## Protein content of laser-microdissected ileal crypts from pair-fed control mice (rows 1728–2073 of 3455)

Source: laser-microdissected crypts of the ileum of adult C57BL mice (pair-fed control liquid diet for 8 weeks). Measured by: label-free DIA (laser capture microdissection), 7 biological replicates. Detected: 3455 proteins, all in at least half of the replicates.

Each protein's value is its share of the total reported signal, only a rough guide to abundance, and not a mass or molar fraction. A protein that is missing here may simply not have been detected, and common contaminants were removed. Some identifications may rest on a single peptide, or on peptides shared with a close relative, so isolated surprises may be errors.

| Rank | Symbol | Amount (ppm) |
| --- | --- | --- |
| 1728 | Pkp3 | 56 |
| 1729 | Nipsnap1 | 56 |
| 1730 | Mycbp | 56 |
| 1731 | Got1 | 56 |
| 1732 | Parp14 | 56 |
| 1733 | Fermt2 | 56 |
| 1734 | Prdx3 | 56 |
| 1735 | Usp7 | 56 |
| 1736 | Larp7 | 55 |
| 1737 | Ctbp2 | 55 |
| 1738 | Spryd7 | 55 |
| 1739 | Acad11 | 55 |
| 1740 | Wrnip1 | 55 |
| 1741 | Nt5c3a | 55 |
| 1742 | Fkbp2 | 55 |
| 1743 | Ckap5 | 55 |
| 1744 | Sco2 | 55 |
| 1745 | Cpsf3 | 55 |
| 1746 | Wbp11 | 55 |
| 1747 | Ccdc86 | 55 |
| 1748 | Eif3g | 55 |
| 1749 | Rock2 | 55 |
| 1750 | Cotl1 | 55 |
| 1751 | Crip2 | 55 |
| 1752 | Pdlim7 | 55 |
| 1753 | Iars2 | 55 |
| 1754 | Rrp1 | 55 |
| 1755 | Exog | 55 |
| 1756 | Ostc | 55 |
| 1757 | Cyp20a1 | 55 |
| 1758 | Aldh16a1 | 55 |
| 1759 | Supt5h | 55 |
| 1760 | Wdr18 | 55 |
| 1761 | Csde1 | 55 |
| 1762 | Pwp2 | 54 |
| 1763 | Xirp2 | 54 |
| 1764 | Ldah | 54 |
| 1765 | Thap1 | 54 |
| 1766 | Cnpy2 | 54 |
| 1767 | C3 | 54 |
| 1768 | Syngr3 | 54 |
| 1769 | Rfc3 | 54 |
| 1770 | Flii | 54 |
| 1771 | Pabpn1 | 54 |
| 1772 | Srp14 | 54 |
| 1773 | Srsf6 | 54 |
| 1774 | Cacna2d1 | 54 |
| 1775 | Tspan31/Tspan13 | 54 |
| 1776 | Atp6v0a2 | 54 |
| 1777 | Ints1 | 54 |
| 1778 | Elmo3 | 53 |
| 1779 | Dnajb12 | 53 |
| 1780 | Smarca2 | 53 |
| 1781 | Ppp6r3 | 53 |
| 1782 | Ebna1bp2 | 53 |
| 1783 | Septin5 | 53 |
| 1784 | Slc30a5 | 53 |
| 1785 | Msn | 53 |
| 1786 | Stat3 | 53 |
| 1787 | Imp4 | 53 |
| 1788 | Mrps15 | 53 |
| 1789 | Snx4 | 53 |
| 1790 | Cd68 | 53 |
| 1791 | Luc7l3 | 53 |
| 1792 | Eif3b | 53 |
| 1793 | Itgb3 | 53 |
| 1794 | Lmod1 | 53 |
| 1795 | Mak16 | 53 |
| 1796 | Fau | 53 |
| 1797 | Scp2 | 53 |
| 1798 | Cope | 52 |
| 1799 | Pld1 | 52 |
| 1800 | Mrpl12 | 52 |
| 1801 | Ubr5 | 52 |
| 1802 | Pla2g4a | 52 |
| 1803 | Mcm4 | 52 |
| 1804 | Fcer1g | 52 |
| 1805 | H2bc21/H2bc26/H2bu2 | 52 |
| 1806 | Sigirr | 52 |
| 1807 | Ints3 | 52 |
| 1808 | Stard10 | 52 |
| 1809 | Twf1 | 52 |
| 1810 | Birc6 | 52 |
| 1811 | Chmp2a | 52 |
| 1812 | Golga4 | 52 |
| 1813 | Abce1 | 52 |
| 1814 | Farp2 | 52 |
| 1815 | Jak1 | 52 |
| 1816 | Atp6ap2 | 52 |
| 1817 | Trrap | 52 |
| 1818 | Parp1 | 52 |
| 1819 | Itgb5 | 52 |
| 1820 | Ide | 52 |
| 1821 | Pepd | 52 |
| 1822 | Ipo5 | 52 |
| 1823 | Mrpl2 | 51 |
| 1824 | Timmdc1 | 51 |
| 1825 | Dnajc9 | 51 |
| 1826 | Abcg5 | 51 |
| 1827 | Bri3bp | 51 |
| 1828 | Ewsr1 | 51 |
| 1829 | Sod2 | 51 |
| 1830 | Cenpv | 51 |
| 1831 | Snrpa1 | 51 |
| 1832 | Parp4 | 51 |
| 1833 | Tpp2 | 51 |
| 1834 | Cdcp1 | 51 |
| 1835 | Rab33b | 51 |
| 1836 | Rbm27 | 51 |
| 1837 | Wfs1 | 51 |
| 1838 | Srsf2 | 51 |
| 1839 | Sigmar1 | 51 |
| 1840 | Ipo9 | 51 |
| 1841 | Tjp3 | 51 |
| 1842 | Klf5 | 51 |
| 1843 | Tnpo1 | 51 |
| 1844 | Zdhhc20 | 51 |
| 1845 | Sting1 | 51 |
| 1846 | Cd2ap | 51 |
| 1847 | Baz2a | 51 |
| 1848 | Pdhb | 50 |
| 1849 | Tmtc3 | 50 |
| 1850 | Agpat1 | 50 |
| 1851 | Dgat1 | 50 |
| 1852 | Nckap1 | 50 |
| 1853 | Pbp2 | 50 |
| 1854 | Usp10 | 50 |
| 1855 | Ace2 | 50 |
| 1856 | Bcas2 | 50 |
| 1857 | Prkar1a | 50 |
| 1858 | Erlin1 | 50 |
| 1859 | Gorasp2 | 50 |
| 1860 | Lta4h | 50 |
| 1861 | Stx17 | 50 |
| 1862 | Cntn6 | 50 |
| 1863 | Pex1 | 50 |
| 1864 | Ahsa1 | 50 |
| 1865 | Oxsr1 | 50 |
| 1866 | Vps53 | 50 |
| 1867 | Pebp1 | 50 |
| 1868 | Skp1 | 50 |
| 1869 | Nipbl | 50 |
| 1870 | Atf7ip | 50 |
| 1871 | Kif3b | 50 |
| 1872 | Gpr108 | 49 |
| 1873 | Gba1 | 49 |
| 1874 | Ptdss2 | 49 |
| 1875 | Psmd4 | 49 |
| 1876 | Nkx2-3 | 49 |
| 1877 | Ddb1 | 49 |
| 1878 | Mad1l1 | 49 |
| 1879 | Arfgef2 | 49 |
| 1880 | Tbl3 | 49 |
| 1881 | Stag1 | 49 |
| 1882 | Elf1 | 49 |
| 1883 | Unc45a | 49 |
| 1884 | Atp9a | 49 |
| 1885 | Cdx2 | 49 |
| 1886 | Gtf3c1 | 49 |
| 1887 | Ptk2b | 49 |
| 1888 | Gemin5 | 49 |
| 1889 | Alox5ap | 49 |
| 1890 | Get3 | 49 |
| 1891 | Ap2a1 | 49 |
| 1892 | Rprd1b | 49 |
| 1893 | Rp2 | 49 |
| 1894 | Nfia | 49 |
| 1895 | Msh2 | 49 |
| 1896 | Src | 49 |
| 1897 | Clcc1 | 49 |
| 1898 | Scin | 48 |
| 1899 | Galnt3 | 48 |
| 1900 | Heph | 48 |
| 1901 | Cpsf2 | 48 |
| 1902 | Cdc37 | 48 |
| 1903 | Vps26a | 48 |
| 1904 | Hk2 | 48 |
| 1905 | Utp15 | 48 |
| 1906 | Trim25 | 48 |
| 1907 | Ap1g2 | 48 |
| 1908 | Hgsnat | 48 |
| 1909 | Hck | 48 |
| 1910 | Stx5 | 48 |
| 1911 | Oas1a | 48 |
| 1912 | Nexn | 48 |
| 1913 | Mospd1 | 48 |
| 1914 | Ap1m2 | 48 |
| 1915 | Zc3hav1 | 48 |
| 1916 | Mrpl45 | 48 |
| 1917 | Cttnbp2nl | 48 |
| 1918 | Alox15 | 48 |
| 1919 | Crnkl1 | 48 |
| 1920 | Mrps22 | 48 |
| 1921 | Rfc4 | 47 |
| 1922 | Magoh/Magohb | 47 |
| 1923 | Dpm3 | 47 |
| 1924 | Pycr2 | 47 |
| 1925 | Bpnt2 | 47 |
| 1926 | Abcb8 | 47 |
| 1927 | Ptgis | 47 |
| 1928 | Ccdc88b | 47 |
| 1929 | Ranbp3 | 47 |
| 1930 | Alg10b | 47 |
| 1931 | Vrk3 | 47 |
| 1932 | Ep300 | 47 |
| 1933 | Kif2a | 47 |
| 1934 | Selenot | 47 |
| 1935 | Cyrib | 47 |
| 1936 | Fcsk | 47 |
| 1937 | Kmt2d | 47 |
| 1938 | Prmt5 | 47 |
| 1939 | Cnot2 | 47 |
| 1940 | Efr3a | 47 |
| 1941 | Prkaa1 | 47 |
| 1942 | Uaca | 47 |
| 1943 | Baz1a | 47 |
| 1944 | Sympk | 47 |
| 1945 | Itih3 | 46 |
| 1946 | Erbb2 | 46 |
| 1947 | Tmed3 | 46 |
| 1948 | Abhd14b | 46 |
| 1949 | Dnaja2 | 46 |
| 1950 | Gatad2b | 46 |
| 1951 | Ubap2l | 46 |
| 1952 | Stxbp3 | 46 |
| 1953 | Slc2a1 | 46 |
| 1954 | Utp4 | 46 |
| 1955 | Cdk11b | 46 |
| 1956 | Cab39 | 46 |
| 1957 | Naip1 | 46 |
| 1958 | Antkmt | 46 |
| 1959 | Dnajc10 | 46 |
| 1960 | Nfyc | 46 |
| 1961 | Ogt | 46 |
| 1962 | Ugt2b17 | 46 |
| 1963 | Mon2 | 46 |
| 1964 | Pold1 | 46 |
| 1965 | Pom121 | 45 |
| 1966 | Nol4l | 45 |
| 1967 | Ccar2 | 45 |
| 1968 | Jpt2 | 45 |
| 1969 | Nup88 | 45 |
| 1970 | Srsf4 | 45 |
| 1971 | H1-1 | 45 |
| 1972 | Rufy1 | 45 |
| 1973 | Tnks1bp1 | 45 |
| 1974 | Psma2 | 45 |
| 1975 | Rpl29 | 45 |
| 1976 | Ighg2b | 45 |
| 1977 | Glud1 | 45 |
| 1978 | Pdzd8 | 45 |
| 1979 | Ttc28 | 45 |
| 1980 | Exoc3 | 45 |
| 1981 | Ftsj3 | 45 |
| 1982 | Apoc3 | 45 |
| 1983 | Tor1aip1 | 45 |
| 1984 | Uqcc4 | 45 |
| 1985 | Sec16a | 45 |
| 1986 | H2ac20/Hist2h2aa1 | 45 |
| 1987 | Atp5f1d | 45 |
| 1988 | Erbb3 | 45 |
| 1989 | Efl1 | 45 |
| 1990 | Bcl2l14 | 45 |
| 1991 | Rrp9 | 45 |
| 1992 | Coq8a | 45 |
| 1993 | Anapc2 | 45 |
| 1994 | Pgm3 | 45 |
| 1995 | Ola1 | 45 |
| 1996 | Set | 45 |
| 1997 | Fitm2 | 44 |
| 1998 | Chmp4b | 44 |
| 1999 | Sphk2 | 44 |
| 2000 | Hip1r | 44 |
| 2001 | Kpna3 | 44 |
| 2002 | Larp4 | 44 |
| 2003 | Atox1 | 44 |
| 2004 | Plcd1 | 44 |
| 2005 | Gpat3 | 44 |
| 2006 | Rrp15 | 44 |
| 2007 | Vps52 | 44 |
| 2008 | Ddx24 | 44 |
| 2009 | Usp14 | 44 |
| 2010 | Galnt1 | 44 |
| 2011 | Gtf3c5 | 44 |
| 2012 | Cbr1 | 44 |
| 2013 | Plscr1 | 44 |
| 2014 | Smu1 | 44 |
| 2015 | Kif4 | 44 |
| 2016 | Rep15 | 44 |
| 2017 | Ppm1g | 43 |
| 2018 | Septin7 | 43 |
| 2019 | Cops4 | 43 |
| 2020 | Ptp4a2 | 43 |
| 2021 | Sorbs1 | 43 |
| 2022 | Chchd2 | 43 |
| 2023 | Akap13 | 43 |
| 2024 | Emc2 | 43 |
| 2025 | Zzef1 | 43 |
| 2026 | Slc30a6 | 43 |
| 2027 | Chst14 | 43 |
| 2028 | Phldb1 | 43 |
| 2029 | Xrcc6 | 43 |
| 2030 | Pacsin2 | 43 |
| 2031 | Rbm8a | 43 |
| 2032 | Psmb4 | 43 |
| 2033 | Ppp1r12a | 43 |
| 2034 | Otc | 43 |
| 2035 | Hars1 | 43 |
| 2036 | Lama2 | 43 |
| 2037 | Slc26a2 | 43 |
| 2038 | Ctsz | 43 |
| 2039 | Tagln | 43 |
| 2040 | Snx3 | 43 |
| 2041 | Ufc1 | 43 |
| 2042 | Mtfp1 | 43 |
| 2043 | Cyp2d26 | 43 |
| 2044 | Lgals9 | 43 |
| 2045 | Cask | 43 |
| 2046 | Naa15 | 43 |
| 2047 | Ppp6r1 | 43 |
| 2048 | Lars2 | 43 |
| 2049 | Eif4g2 | 43 |
| 2050 | Pklr | 42 |
| 2051 | Cnot10 | 42 |
| 2052 | Rrs1 | 42 |
| 2053 | Zw10 | 42 |
| 2054 | Ptpn1 | 42 |
| 2055 | Sart3 | 42 |
| 2056 | Txnl1 | 42 |
| 2057 | Rfc5 | 42 |
| 2058 | Trappc11 | 42 |
| 2059 | Gfm1 | 42 |
| 2060 | Ern2 | 42 |
| 2061 | Chmp6 | 42 |
| 2062 | Ccdc167 | 42 |
| 2063 | Myo1g | 42 |
| 2064 | Nfkb2 | 42 |
| 2065 | Thy1 | 42 |
| 2066 | Elmo1 | 42 |
| 2067 | Strn3 | 42 |
| 2068 | Ints2 | 42 |
| 2069 | RTRAF | 42 |
| 2070 | Tusc3 | 42 |
| 2071 | Arhgef7 | 42 |
| 2072 | Sema4b | 42 |
| 2073 | Smad1/Smad5 | 42 |